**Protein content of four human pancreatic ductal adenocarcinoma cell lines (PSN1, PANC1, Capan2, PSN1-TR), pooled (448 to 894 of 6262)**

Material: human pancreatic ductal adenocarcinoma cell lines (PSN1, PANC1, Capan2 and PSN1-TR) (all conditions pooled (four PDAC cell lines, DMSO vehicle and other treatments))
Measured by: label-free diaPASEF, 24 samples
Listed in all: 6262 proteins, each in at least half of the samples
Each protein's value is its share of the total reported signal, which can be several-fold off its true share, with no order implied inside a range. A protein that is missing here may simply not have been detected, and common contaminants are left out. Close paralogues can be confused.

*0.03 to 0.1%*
ACADVL (Very long-chain specific acyl-CoA dehydrogenase, mitochondrial); ACAT1 (Acetyl-CoA acetyltransferase, mitochondrial); ACTR2 (Actin-related protein 2); ADRM1 (Proteasomal ubiquitin receptor ADRM1); AIP (AH receptor-interacting protein); ALDH18A1 (Delta-1-pyrroline-5-carboxylate synthase); ANP32B (Acidic leucine-rich nuclear phosphoprotein 32 family member B); ANPEP (Aminopeptidase N); AP2B1 (AP-2 complex subunit beta); APEX1 (DNA repair nuclease/redox regulator APEX1); APRT (Adenine phosphoribosyltransferase); ARCN1 (Coatomer subunit delta); ARL1 (ADP-ribosylation factor-like protein 1); ARPC3 (Actin-related protein 2/3 complex subunit 3); ARPC5L (Actin-related protein 2/3 complex subunit 5-like protein).
ATP1A1 (Sodium/potassium-transporting ATPase subunit alpha-1); ATP2A2 (Sarcoplasmic/endoplasmic reticulum calcium ATPase 2); ATP5F1C (ATP synthase F(1) complex subunit gamma, mitochondrial); ATP5PO (ATP synthase peripheral stalk subunit OSCP, mitochondrial); ATXN2L (Ataxin-2-like protein); BAG3 (BAG family molecular chaperone regulator 3); BTF3 (Transcription factor BTF3); CACYBP (Calcyclin-binding protein); CAPG (Macrophage-capping protein); CAPN2 (Calpain-2 catalytic subunit); CAPZB (F-actin-capping protein subunit beta); CARS1 (Cysteine--tRNA ligase, cytoplasmic); CAST (Calpastatin); CDK1 (Cyclin-dependent kinase 1); CFL2 (Cofilin-2).
CHCHD3 (MICOS complex subunit MIC19); CHORDC1 (Cysteine and histidine-rich domain-containing protein 1); CLTA (Clathrin light chain A); COPG1 (Coatomer subunit gamma-1); COTL1 (Coactosin-like protein); COX5A (Cytochrome c oxidase subunit 5A, mitochondrial); COX5B (Cytochrome c oxidase subunit 5B, mitochondrial); COX6B1 (Cytochrome c oxidase subunit 6B1); CRABP2 (Cellular retinoic acid-binding protein 2); CRTAP (Cartilage-associated protein); CSE1L (Exportin-2); CSNK2A1 (Casein kinase II subunit alpha); CTNND1 (Catenin delta-1); DARS1 (Aspartate--tRNA ligase, cytoplasmic); DDB1 (DNA damage-binding protein 1).
DDX27 (Probable ATP-dependent RNA helicase DDX27); DNM1L (Dynamin-1-like protein); DPYSL3 (Dihydropyrimidinase-related protein 3); DYNC1LI1 (Cytoplasmic dynein 1 light intermediate chain 1); DYNC1LI2 (Cytoplasmic dynein 1 light intermediate chain 2); EIF1 (Eukaryotic translation initiation factor 1); EIF3A (Eukaryotic translation initiation factor 3 subunit A); EIF3B (Eukaryotic translation initiation factor 3 subunit B); EIF3I (Eukaryotic translation initiation factor 3 subunit I); EIF3K (Eukaryotic translation initiation factor 3 subunit K); EIF4A3 (Eukaryotic initiation factor 4A-III); EIF4G1 (Eukaryotic translation initiation factor 4 gamma 1); EIF4H (Eukaryotic translation initiation factor 4H); ERH (Enhancer of rudimentary homolog); ERO1A (ERO1-like protein alpha).
FKBP4 (Peptidyl-prolyl cis-trans isomerase FKBP4); FUBP1 (Far upstream element-binding protein 1); GARS1 (Glycine--tRNA ligase); GCC2 (GRIP and coiled-coil domain-containing protein 2); GCN1 (Stalled ribosome sensor GCN1); GMPS (GMP synthase [glutamine-hydrolyzing]); GNB2 (Guanine nucleotide-binding protein G(I)/G(S)/G(T) subunit beta-2); GOLM1 (Golgi membrane protein 1); GRHPR (Glyoxylate reductase/hydroxypyruvate reductase); GSKIP (GSK3B-interacting protein); GSR (Glutathione reductase, mitochondrial); GSTO1 (Glutathione S-transferase omega-1); H2AC21 (Histone H2A type 2-B); HEBP1 (Heme-binding protein 1); HINT1 (Adenosine 5'-monophosphoramidase HINT1).
HLA-A (HLA class I histocompatibility antigen, A alpha chain); HMOX2 (Heme oxygenase 2); HNRNPH3 (Heterogeneous nuclear ribonucleoprotein H3); HSD17B12 (Very-long-chain 3-oxoacyl-CoA reductase); HSPA4 (Heat shock 70 kDa protein 4); HSPA6 (Heat shock 70 kDa protein 6); HSPB1 (Heat shock protein beta-1); IDH1 (Isocitrate dehydrogenase [NADP] cytoplasmic); ILF2 (Interleukin enhancer-binding factor 2); IMMT (MICOS complex subunit MIC60); INF2 (Inverted formin-2); IPO5 (Importin-5); ITGA2 (Integrin alpha-2); ITGB1 (Integrin beta-1); KRT7 (Keratin, type II cytoskeletal 7).
KTN1 (Kinectin); LAP3 (Cytosol aminopeptidase); LMNB2 (Lamin-B2); LTA4H (Leukotriene A-4 hydrolase); MACROH2A1 (Core histone macro-H2A.1); MANF (Mesencephalic astrocyte-derived neurotrophic factor); MARCKS (Myristoylated alanine-rich C-kinase substrate); MARS1 (Methionine--tRNA ligase, cytoplasmic); METAP2 (Methionine aminopeptidase 2); MOB1B/MOB1A (MOB kinase activator 1B); MRPL37 (Large ribosomal subunit protein mL37); MUC5AC (Mucin-5AC); MYO1C (Unconventional myosin-Ic); NAMPT (Nicotinamide phosphoribosyltransferase); NANS (N-acetylneuraminate-9-phosphate synthase).
NDUFS3 (NADH dehydrogenase [ubiquinone] iron-sulfur protein 3, mitochondrial); NOLC1 (Nucleolar and coiled-body phosphoprotein 1); NOP58 (Nucleolar protein 58); OXCT1 (Succinyl-CoA:3-ketoacid coenzyme A transferase 1, mitochondrial); PDHA1 (Pyruvate dehydrogenase E1 component subunit alpha, somatic form, mitochondrial); PDXDC1 (Pyridoxal-dependent decarboxylase domain-containing protein 1); PFDN2 (Prefoldin subunit 2); PGD (6-phosphogluconate dehydrogenase, decarboxylating); PPP1CA (Serine/threonine-protein phosphatase PP1-alpha catalytic subunit); PRKCSH (Glucosidase 2 subunit beta); PRMT1 (Protein arginine N-methyltransferase 1); PRPF8 (Pre-mRNA-processing-splicing factor 8); PSAP (Prosaposin); PSMA3 (Proteasome subunit alpha type-3); PSMC2 (26S proteasome regulatory subunit 7).
PSMC3 (26S proteasome regulatory subunit 6A); PSMD12 (26S proteasome non-ATPase regulatory subunit 12); PSMD13 (26S proteasome non-ATPase regulatory subunit 13); PSMD3 (26S proteasome non-ATPase regulatory subunit 3); PSME3 (Proteasome activator complex subunit 3); QARS1 (Glutamine--tRNA ligase); RAC1 (Ras-related C3 botulinum toxin substrate 1); RACK1 (Small ribosomal subunit protein RACK1); RAD50 (DNA repair protein RAD50); RBM14 (RNA-binding protein 14); RBM39 (RNA-binding protein 39); RCC2 (Protein RCC2); RDX (Radixin); RNPEP (Aminopeptidase B); RNPS1 (RNA-binding protein with serine-rich domain 1).
RPL12 (Large ribosomal subunit protein uL11); RPL23A (Large ribosomal subunit protein uL23); RPL34 (Large ribosomal subunit protein eL34); RPL9 (Large ribosomal subunit protein uL6); RPLP1 (Large ribosomal subunit protein P1); RPRD1B (Regulation of nuclear pre-mRNA domain-containing protein 1B); RPS16 (Small ribosomal subunit protein uS9); RRBP1 (Ribosome-binding protein 1); RTRAF (RNA transcription, translation and transport factor protein); RUVBL1 (RuvB-like 1); RUVBL2 (RuvB-like 2); S100P (Protein S100-P); SEC23IP (SEC23-interacting protein); SEPTIN11 (Septin-11); SF3B1 (Splicing factor 3B subunit 1).
SHMT2 (Serine hydroxymethyltransferase, mitochondrial); SLC3A2 (Amino acid transporter heavy chain SLC3A2); SOD1 (Superoxide dismutase [Cu-Zn]); SQSTM1 (Sequestosome-1); SRP14 (Signal recognition particle 14 kDa protein); STAU1 (Double-stranded RNA-binding protein Staufen homolog 1); SUMO2 (Small ubiquitin-related modifier 2); SUPT16H (FACT complex subunit SPT16); SURF4 (Surfeit locus protein 4); TAF15 (TATA-binding protein-associated factor 2N); TARS1 (Threonine--tRNA ligase 1, cytoplasmic); TCOF1 (Treacle protein); TECR (Very-long-chain enoyl-CoA reductase); TEX264 (Testis-expressed protein 264); THOP1 (Thimet oligopeptidase).
THRAP3 (Thyroid hormone receptor-associated protein 3); TMED2 (Transmembrane emp24 domain-containing protein 2); TMOD3 (Tropomodulin-3); TMPO (Lamina-associated polypeptide 2, isoform alpha); TPM2 (Tropomyosin beta chain); TRIM28 (Transcription intermediary factor 1-beta); TTLL12 (Tubulin--tyrosine ligase-like protein 12); TUBB2A/TUBB2B (Tubulin beta-2A chain); TUBB3 (Tubulin beta-3 chain); TXNDC17 (Thioredoxin domain-containing protein 17); UBA2 (SUMO-activating enzyme subunit 2); UCHL5 (Ubiquitin carboxyl-terminal hydrolase isozyme L5); UQCRC2 (Cytochrome b-c1 complex subunit 2, mitochondrial); UTP4 (U3 small nucleolar RNA-associated protein 4 homolog); VAPA (Vesicle-associated membrane protein-associated protein A).
WARS1 (Tryptophan--tRNA ligase, cytoplasmic); YWHAG (14-3-3 protein gamma); YWHAH (14-3-3 protein eta); ZNF207 (BUB3-interacting and GLEBS motif-containing protein ZNF207); ZYX (Zyxin).

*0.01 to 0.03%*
ABCC1 (Multidrug resistance-associated protein 1); ABCD3 (ATP-binding cassette sub-family D member 3); ABCF1 (ATP-binding cassette sub-family F member 1); ACAA2 (3-ketoacyl-CoA thiolase, mitochondrial); ACAD9 (Complex I assembly factor ACAD9, mitochondrial); ACIN1 (Apoptotic chromatin condensation inducer in the nucleus); ACOT9 (Acyl-coenzyme A thioesterase 9, mitochondrial); ACSL3 (Fatty acid CoA ligase Acsl3); ACTR1A (Alpha-centractin); ADAR (Double-stranded RNA-specific adenosine deaminase).
AHSA1 (Activator of 90 kDa heat shock protein ATPase homolog 1); AIMP1 (Aminoacyl tRNA synthase complex-interacting multifunctional protein 1); AKAP12 (A-kinase anchor protein 12); ALDOC (Fructose-bisphosphate aldolase C); ALYREF (THO complex subunit 4); AP2A2 (AP-2 complex subunit alpha-2); APMAP (Adipocyte plasma membrane-associated protein); ARFGAP1 (ADP-ribosylation factor GTPase-activating protein 1); ARL8A (ADP-ribosylation factor-like protein 8A); ATP1B3 (Sodium/potassium-transporting ATPase subunit beta-3).
ATP6V1C1 (V-type proton ATPase subunit C 1); B2M (Beta-2-microglobulin); BANF1 (Barrier-to-autointegration factor); BCAP31 (B-cell receptor-associated protein 31); BCCIP (BRCA2 and CDKN1A-interacting protein); BRIX1 (Ribosome biogenesis protein BRX1 homolog); BSG (Basigin); BTF3L4 (Transcription factor BTF3 homolog 4); BZW1 (eIF5-mimic protein 2); C11orf98 (Uncharacterized protein C11orf98).
C9orf78 (Splicing factor C9orf78); CAD (Multifunctional protein CAD); CAPRIN1 (Caprin-1); CAPZA2 (F-actin-capping protein subunit alpha-2); CARHSP1 (Calcium-regulated heat-stable protein 1); CAT (Catalase); CAV1 (Caveolin-1); CBX3 (Chromobox protein homolog 3); CCDC124 (Coiled-coil domain-containing protein 124); CDC37 (Hsp90 co-chaperone Cdc37).
CDC5L (Cell division cycle 5-like protein); CEBPZ (CCAAT/enhancer-binding protein zeta); CELF1 (CUGBP Elav-like family member 1); CLTB (Clathrin light chain B); CMPK1 (UMP-CMP kinase); CNBP (CCHC-type zinc finger nucleic acid binding protein); CNPY2 (Protein canopy homolog 2); CNPY3 (Protein canopy homolog 3); COPE (Coatomer subunit epsilon); CPNE3 (Copine-3).
CPSF7 (Cleavage and polyadenylation specificity factor subunit 7); CTNNA1 (Catenin alpha-1); CTSD (Cathepsin D); CUL4B (Cullin-4B); CYC1 (Cytochrome c1, heme protein, mitochondrial); DBN1 (Drebrin); DCPS (m7GpppX diphosphatase); DCTN1 (Dynactin subunit 1); DCTN2 (Dynactin subunit 2); DDX1 (ATP-dependent RNA helicase DDX1).
DDX18 (ATP-dependent RNA helicase DDX18); DDX39A (ATP-dependent RNA helicase DDX39A); DIAPH1 (Protein diaphanous homolog 1); DLST (Dihydrolipoyllysine-residue succinyltransferase component of 2-oxoglutarate dehydrogenase complex, mitochondrial); DNAJC8 (DnaJ homolog subfamily C member 8); DOCK7 (Dedicator of cytokinesis protein 7); DPH5 (Diphthine methyl ester synthase); DRG1 (Developmentally-regulated GTP-binding protein 1); ECH1 (Delta(3,5)-Delta(2,4)-dienoyl-CoA isomerase, mitochondrial); ECPAS (Proteasome adapter and scaffold protein ECM29).
EFHD2 (EF-hand domain-containing protein D2); EIF1AX (Eukaryotic translation initiation factor 1A, X-chromosomal); EIF1B (Eukaryotic translation initiation factor 1b); EIF2S2 (Eukaryotic translation initiation factor 2 subunit 2); EIF3E (Eukaryotic translation initiation factor 3 subunit E); EIF3L (Eukaryotic translation initiation factor 3 subunit L); ELOC (Elongin-C); EML4 (Echinoderm microtubule-associated protein-like 4); ENOPH1 (Enolase-phosphatase E1); ERP44 (Endoplasmic reticulum resident protein 44).
ESYT1 (Extended synaptotagmin-1); ETF1 (Eukaryotic peptide chain release factor subunit 1); ETFA (Electron transfer flavoprotein subunit alpha, mitochondrial); EXOSC5 (Exosome complex component RRP46); FAF2 (FAS-associated factor 2); FH (Fumarate hydratase, mitochondrial); FHL2 (Four and a half LIM domains protein 2); FSCN1 (Fascin); G3BP2 (Ras GTPase-activating protein-binding protein 2); GET3 (ATPase GET3).
GFPT1 (Glutamine--fructose-6-phosphate aminotransferase [isomerizing] 1); GGH (Gamma-glutamyl hydrolase); GIPC1 (PDZ domain-containing protein GIPC1); GLO1 (Lactoylglutathione lyase); GLS (Glutaminase kidney isoform, mitochondrial); GOLGA4 (Golgin subfamily A member 4); GPS1 (COP9 signalosome complex subunit 1); HDLBP (Vigilin); HEXB (Beta-hexosaminidase subunit beta); HK1 (Hexokinase-1).
HMGN2 (Non-histone chromosomal protein HMG-17); HNRNPUL1 (Heterogeneous nuclear ribonucleoprotein U-like protein 1); HPRT1 (Hypoxanthine-guanine phosphoribosyltransferase); HSD17B4 (Peroxisomal multifunctional enzyme type 2); HSP90AB2P (Putative heat shock protein HSP 90-beta 2); HYPK (Huntingtin-interacting protein K); IARS1 (Isoleucine--tRNA ligase, cytoplasmic); IDH3B (Isocitrate dehydrogenase [NAD] subunit beta, mitochondrial); IMPDH1 (Inosine-5'-monophosphate dehydrogenase 1); IPO4 (Importin-4).
ITGA3 (Integrin alpha-3); ITPA (Inosine triphosphate pyrophosphatase); KDM1A (Lysine-specific histone demethylase 1A); KGD4 (Alpha-ketoglutarate dehydrogenase component 4); KHSRP (Far upstream element-binding protein 2); KIF5B (Kinesin-1 heavy chain); KPNA2 (Importin subunit alpha-1); KPNA4 (Importin subunit alpha-3); LIN54 (Protein lin-54 homolog); LLPH (Protein LLP homolog).
LPCAT1 (Lysophosphatidylcholine acyltransferase 1); LRRC47 (Leucine-rich repeat-containing protein 47); LUC7L (Putative RNA-binding protein Luc7-like 1); MACF1 (Microtubule-actin cross-linking factor 1, isoforms 1/2/3/4/5); MAVS (Mitochondrial antiviral-signaling protein); MCM4 (DNA replication licensing factor MCM4); MESD (LRP chaperone MESD); MVP (Major vault protein); MYL3 (Myosin light chain 3); NAA10 (N-alpha-acetyltransferase 10).
NAP1L4 (Nucleosome assembly protein 1-like 4); NCEH1 (Neutral cholesterol ester hydrolase 1); NDUFA5 (NADH dehydrogenase [ubiquinone] 1 alpha subcomplex subunit 5); NDUFA8 (NADH dehydrogenase [ubiquinone] 1 alpha subcomplex subunit 8); NDUFB5 (NADH dehydrogenase [ubiquinone] 1 beta subcomplex subunit 5, mitochondrial); NIBAN2 (Protein Niban 2); NMT1 (Glycylpeptide N-tetradecanoyltransferase 1); NPC2 (NPC intracellular cholesterol transporter 2); NPM3 (Nucleoplasmin-3); NQO1 (NAD(P)H dehydrogenase [quinone] 1).
NSDHL (Sterol-4-alpha-carboxylate 3-dehydrogenase, decarboxylating); NSF (Vesicle-fusing ATPase); NT5E (5'-nucleotidase); NUDT21 (Cleavage and polyadenylation specificity factor subunit 5); OLA1 (Obg-like ATPase 1); P4HA1 (Prolyl 4-hydroxylase subunit alpha-1); PAK2 (Serine/threonine-protein kinase PAK 2); PBDC1 (Protein PBDC1); PCNX4 (Pecanex-like protein 4); PDCD11 (Protein RRP5 homolog).
PDCD5 (Programmed cell death protein 5); PDLIM1 (PDZ and LIM domain protein 1); PDXK (Pyridoxal kinase); PEA15 (Astrocytic phosphoprotein PEA-15); PEX11B (Peroxisomal membrane protein 11B); PFDN6 (Prefoldin subunit 6); PFKL (ATP-dependent 6-phosphofructokinase, liver type); PFKM (ATP-dependent 6-phosphofructokinase, muscle type); PHB2 (Prohibitin-2); PKLR (Pyruvate kinase PKLR).
PLOD2 (Procollagen-lysine,2-oxoglutarate 5-dioxygenase 2); PMPCB (Mitochondrial-processing peptidase subunit beta); PPIH (Peptidyl-prolyl cis-trans isomerase H); PPL (Periplakin); PPM1G (Protein phosphatase 1G); PPP1R14A (Protein phosphatase 1 regulatory subunit 14A); PPP1R8 (Nuclear inhibitor of protein phosphatase 1); PPP6R3 (Serine/threonine-protein phosphatase 6 regulatory subunit 3); PPT1 (Palmitoyl-protein thioesterase 1); PREP (Prolyl endopeptidase).
PRKCA (Protein kinase C alpha type); PRMT5 (Protein arginine N-methyltransferase 5); PRPF40A (Pre-mRNA-processing factor 40 homolog A); PRPF6 (Pre-mRNA-processing factor 6); PSMA1 (Proteasome subunit alpha type-1); PSMA5 (Proteasome subunit alpha type-5); PSMB3 (Proteasome subunit beta type-3); PSMB8 (Proteasome subunit beta type-8); PSMD14 (26S proteasome non-ATPase regulatory subunit 14); PSMD7 (26S proteasome non-ATPase regulatory subunit 7).
PSMF1 (Proteasome inhibitor PI31 subunit); PTPN1 (Tyrosine-protein phosphatase non-receptor type 1); PTRH2 (Peptidyl-tRNA hydrolase 2, mitochondrial); PUF60 (Poly(U)-binding-splicing factor PUF60); PXN (Paxillin); RAB14 (Ras-related protein Rab-14); RAB7A (Ras-related protein Rab-7a); RBM25 (RNA-binding protein 25); RCC1 (Regulator of chromosome condensation); RIC8A (Chaperone Ric-8A).
RO60 (RNA-binding protein RO60); ROCK2 (Rho-associated protein kinase 2); RPL13A (Large ribosomal subunit protein uL13); RPL18A (Large ribosomal subunit protein eL20); RPL26 (Large ribosomal subunit protein uL24); RPL27A (Large ribosomal subunit protein uL15); RPL29 (Large ribosomal subunit protein eL29); RPL37A (Large ribosomal subunit protein eL43); RPS21 (Small ribosomal subunit protein eS21); RPS24 (Small ribosomal subunit protein eS24).
RPS26 (Small ribosomal subunit protein eS26); RRM1 (Ribonucleoside-diphosphate reductase large subunit); SEC24C (Protein transport protein Sec24C); SEC63 (Translocation protein SEC63 homolog); SEPTIN2 (Septin-2); SF3A1 (Splicing factor 3A subunit 1); SF3A3 (Splicing factor 3A subunit 3); SF3B3 (Splicing factor 3B subunit 3); SFN (14-3-3 protein sigma); SGTA (Small glutamine-rich tetratricopeptide repeat-containing protein alpha).
SHC1 (SHC-transforming protein 1); SLC16A3 (Monocarboxylate transporter 4); SLC25A6 (ADP/ATP translocase 3); SLC2A1 (Solute carrier family 2, facilitated glucose transporter member 1); SMARCA5 (SWI/SNF-related matrix-associated actin-dependent regulator of chromatin subfamily A member 5); SMARCC1 (SWI/SNF complex subunit SMARCC1); SNRNP200 (U5 small nuclear ribonucleoprotein 200 kDa helicase); SNRPC (U1 small nuclear ribonucleoprotein C); SNRPF (Small nuclear ribonucleoprotein F); SPATS2L (SPATS2-like protein).
SQOR (Sulfide:quinone oxidoreductase, mitochondrial); SRP68 (Signal recognition particle subunit SRP68); SRP72 (Signal recognition particle subunit SRP72); SRRM2 (Serine/arginine repetitive matrix protein 2); SRSF9 (Serine/arginine-rich splicing factor 9); SSRP1 (FACT complex subunit SSRP1); ST13 (Hsc70-interacting protein); STAT1 (Signal transducer and activator of transcription 1-alpha/beta); STK26 (Serine/threonine-protein kinase 26); STX5 (Syntaxin-5).
SUB1 (Activated RNA polymerase II transcriptional coactivator p15); SUCLG1 (Succinate--CoA ligase [ADP/GDP-forming] subunit alpha, mitochondrial); SUGT1 (Protein SGT1 homolog); SUPT5H (Transcription elongation factor SPT5); TBL1XR1 (F-box-like/WD repeat-containing protein TBL1XR1); TFAM (Transcription factor A, mitochondrial); THOC2 (THO complex subunit 2); TIMM50 (Mitochondrial import inner membrane translocase subunit TIM50); TIPRL (TIP41-like protein); TM9SF2 (Transmembrane 9 superfamily member 2).
TMX1 (Thioredoxin-related transmembrane protein 1); TNPO3 (Transportin-3); TPT1 (Translationally-controlled tumor protein); TRIM25 (E3 ubiquitin/ISG15 ligase TRIM25); TRMT6 (tRNA (adenine(58)-N(1))-methyltransferase non-catalytic subunit TRM6); TSN (Translin); TWF2 (Twinfilin-2); UBA3 (NEDD8-activating enzyme E1 catalytic subunit); UBA6 (Ubiquitin-like modifier-activating enzyme 6); UBAP2L (Ubiquitin-associated protein 2-like).
UPF1 (Regulator of nonsense transcripts 1); UQCRC1 (Cytochrome b-c1 complex subunit 1, mitochondrial); USO1 (General vesicular transport factor p115); USP39 (Ubiquitin carboxyl-terminal hydrolase 39); USP5 (Ubiquitin carboxyl-terminal hydrolase 5); UTP20 (Small subunit processome component 20 homolog); VPS45 (Vacuolar protein sorting-associated protein 45); WDR46 (WD repeat-containing protein 46); XRN2 (5'-3' exoribonuclease 2); YWHAB (14-3-3 protein beta/alpha).
ZFR (Zinc finger RNA-binding protein); ZPR1 (Zinc finger protein ZPR1).